## TCDM_04541 (Serine-threonine kinase receptor-associated protein), Trypanosoma cruzi

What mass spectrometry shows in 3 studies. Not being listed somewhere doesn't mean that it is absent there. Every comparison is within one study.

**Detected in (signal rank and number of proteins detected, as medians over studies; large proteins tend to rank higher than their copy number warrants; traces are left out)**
cultured cells  #390 of 3200 (3 studies, 370 to 660)
cultured cells  #590 of 1900 (1 study)
cultured cells (Trypanosoma cruzi with Rattus norvegicus)  #820 of 3100 (1 study)

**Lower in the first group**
Trypanosoma cruzi Sylvio X10 metacyclic trypomastigotes purified from culture vs Trypanosoma cruzi Sylvio X10 epimastigotes from axenic culture | metacyclic trypomastigotes vs epimastigotes | 1.5-fold (n=4)